## LOC106612876 (Periostin isoform X1) in Salmo salar [A0A1S3T049]

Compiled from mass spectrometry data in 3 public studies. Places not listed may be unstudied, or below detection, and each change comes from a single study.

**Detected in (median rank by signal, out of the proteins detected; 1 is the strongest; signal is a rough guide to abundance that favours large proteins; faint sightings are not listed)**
- blood plasma — rank 190 of 370 (1 study)
- blood serum — rank 300 of 440 (1 study)
- telencephalon — rank 3900 of 9700 (1 study)